Arabidopsis thaliana PGRL1A (PGR5-like protein 1A, chloroplastic)

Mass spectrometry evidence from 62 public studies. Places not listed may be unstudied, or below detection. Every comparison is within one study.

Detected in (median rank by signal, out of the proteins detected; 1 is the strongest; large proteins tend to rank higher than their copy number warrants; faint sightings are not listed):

* rosette | no. 330 of 2700 (4 studies, 310 to 520)
* leaf | no. 400 of 2100 (13 studies, middle half 220 to 840)
* shoot | no. 630 of 4400 (5 studies, 330 to 1200)
* leaf epidermis (Arabidopsis thaliana with Fusarium graminearum) | no. 770 of 3600 (1 study)
* whole plant | no. 900 of 4500 (4 studies, 460 to 1600)
* seedling | no. 990 of 3800 (15 studies, middle half 910 to 1300)
* leaf epidermis | no. 1000 of 3700 (1 study)
* seedling (Arabidopsis thaliana with Actinacidiphila cocklensis) | no. 900 of 2400 (1 study)
* seedling (Arabidopsis thaliana with Actinacidiphila bryophytorum) | no. 950 of 2400 (1 study)
* seed | no. 4300 of 7800 (1 study)

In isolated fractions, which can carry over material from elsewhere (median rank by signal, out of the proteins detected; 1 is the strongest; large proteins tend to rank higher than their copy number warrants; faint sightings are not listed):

* shoot, thylakoids | no. 77 of 2600 (1 study)
* chloroplasts | no. 79 of 2000 (2 studies, 67 to 91)
* leaf, thylakoid membranes | no. 70 of 1100 (3 studies, 69 to 84)
* leaf, thylakoid BN-PAGE band 1 | no. 48 of 460 (1 study)
* thylakoid, stroma lamellae | no. 47 of 410 (1 study)
* leaf, thylakoid BN-PAGE band 2 | no. 49 of 440 (1 study)
* leaf, membranes | no. 130 of 1500 (1 study)
* leaf, thylakoid BN-PAGE band 3 | no. 68 of 380 (1 study)
* leaf, cell wall | no. 390 of 2300 (1 study)
* leaf, chloroplasts | no. 310 of 1400 (1 study)
* seed, polysomes | no. 1400 of 5300 (1 study)

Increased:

* whole seedlings of Arabidopsis thaliana Col-0 grown 3 days in the dark | 24 h white light vs 0 h (etiolated) | 2.2-fold (n=3)
* whole seedlings of Arabidopsis thaliana Col-0 grown 3 days in the dark | 48 h white light vs 0 h (etiolated) | 4.8-fold (n=3)
* whole seedlings of Arabidopsis thaliana Col-0 grown 3 days in the dark | 72 h white light vs 0 h (etiolated) | 6.5-fold (n=3)
* whole seedlings of Arabidopsis thaliana Col-0 grown 3 days in the dark | 96 h white light vs 0 h (etiolated) | 8-fold (n=3)
* Arabidopsis thaliana cell suspension cultures | light-grown vs dark-grown | quantified only in light (n=4)

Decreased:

* leaves of mature rosette of Arabidopsis thaliana | ciaf1-1 mutant vs wild type Col-0 | 1.3-fold (n=2)
* leaves of hydroponically grown Arabidopsis thaliana plants carrying dexamethasone-inducible Agrobacterium ipt (DEX:IPT) | cold (5 °C, 7 days) at low light vs 20 °C at standard light, both with dexamethasone | 3.9-fold
* leaves of hydroponically grown Arabidopsis thaliana plants carrying dexamethasone-inducible Agrobacterium ipt (DEX:IPT) | cold (5 °C, 7 days) in the dark vs 20 °C at standard light, both with dexamethasone | 3.6-fold
* leaves of Arabidopsis thaliana | amiNAA10 knockdown vs wild type | 1.5-fold (n=3)
* leaves of 28-day-old Arabidopsis thaliana plants | pNHP1 line vs wild type | 1.7-fold (n=3)
* leaves of 28-day-old Arabidopsis thaliana plants | pNHP2 line vs wild type | 1.7-fold (n=3)
* seeds of Arabidopsis thaliana accession Col-0 | imbibed (48 h) vs after-ripened seeds, monosomal fraction | quantified only in Col AR mono (n=3)
* seeds of Arabidopsis thaliana accession Col-0 | imbibed (48 h) vs freshly harvested seeds, polysomal fraction | 6.9-fold (n=3)
* seedlings of Arabidopsis thaliana Col-0 | gun1-101 clpc1 double mutant (20 days) vs wild type (11 days) | 2.4-fold (n=3)
* seedlings of Arabidopsis thaliana Col-0 | 150 mM NaCl for 2 days vs untreated, in Col-0 | 1.9-fold (n=3)
* 6-day-old Arabidopsis thaliana Col-0 seedlings | lincomycin vs untreated, in Col-0 | quantified only in Col-0 control (n=3)
* whole Arabidopsis thaliana plants | var1-1 mutant vs wild type, under cold stress at 12 °C | 13-fold (n=3)
* shoots of 14-day-old Arabidopsis thaliana seedlings grown on MS Gelzan plates | proUBQ10::sfGFP-MfnG (OMY-producing) vs wild type | 1.9-fold (n=3)

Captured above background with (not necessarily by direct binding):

* GFP-trap pull-downs from rosette leaves of Arabidopsis thaliana 6 h after Pf0-1 avrRps4 infiltration | YFP-PAD4 pull-down vs YFP alone | 2.4-fold (n=4)
* GFP-trap pull-downs from rosette leaves of Arabidopsis thaliana 6 h after Pf0-1 avrRps4 infiltration | SAG101-YFP pull-down vs YFP alone | 2.4-fold (n=4)
* anti-GFP pull-downs from leaves of adult Arabidopsis thaliana plants inoculated with Pseudomonas syringae pv. tomato DC3000 hrcC- | YFP-RH3 pull-down vs untransformed control, Pst DC3000 hrcC- inoculated | 3.6-fold (n=3)
* anti-GFP pull-downs from three-week-old Arabidopsis thaliana plants | SWP73B-YFP pull-down vs YFP-only control | 3.2-fold (n=6)
* anti-GFP pull-downs from three-week-old Arabidopsis thaliana plants | SWP73A-YFP pull-down vs YFP-only control | 3-fold (n=6)
* anti-GFP pull-downs from three-week-old Arabidopsis thaliana plants | SWI3D-YFP pull-down vs YFP-only control | 2.4-fold (n=3)
* anti-GFP pull-downs from 3-week-old Arabidopsis thaliana plants | AtMC3-GFP pull-down vs wild-type (no GFP) pull-down, both well-watered | 3.8-fold (n=4)